**PF3D7_0626200 Uncharacterized protein, Plasmodium falciparum**

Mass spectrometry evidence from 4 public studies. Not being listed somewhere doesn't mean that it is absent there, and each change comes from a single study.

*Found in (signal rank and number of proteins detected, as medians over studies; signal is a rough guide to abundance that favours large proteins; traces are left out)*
- cultured cells; #2200 of 3900 (2 studies, 2100 to 2300)
- asexual blood stage (Plasmodium falciparum with Homo sapiens); #3000 of 5900 (1 study)
- gametocytes; #3000 of 4700 (1 study)

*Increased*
- Plasmodium falciparum gametocytes in cultured human red blood cells | GD1 knockout vs wild type, day 5 | 1.6-fold (n=5)

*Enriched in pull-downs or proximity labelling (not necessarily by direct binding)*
- streptavidin pull-downs from schizont-stage Plasmodium falciparum NF54 parasites cultured in human erythrocytes | PfSAMS-GFP-BirA pull-down vs wild-type NF54 control pull-down | quantified only in PfSAMS BioID (n=3)